Title: ZMO1125 histidine kinase, Zymomonas mobilis

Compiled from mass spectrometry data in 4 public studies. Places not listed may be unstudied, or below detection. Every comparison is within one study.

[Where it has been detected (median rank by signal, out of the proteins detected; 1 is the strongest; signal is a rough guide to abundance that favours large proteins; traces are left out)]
cultured cells; #1000 of 1600 (2 studies)

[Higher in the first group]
cellobiose-adapted growth vs glucose growth — cell pellets of Zymomonas mobilis ZM4 expressing Caulobacter crescentus glycosyl hydrolase GH3 — 2.1x (n=3)

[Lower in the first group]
50% hydrolysate vs minimal medium — Zymomonas mobilis ZM4 cultures grown anaerobically — 1.6x (n=3)
0.15 M isobutanol vs untreated minimal medium — Zymomonas mobilis ZM4 cultures grown anaerobically — 1.5x (n=4)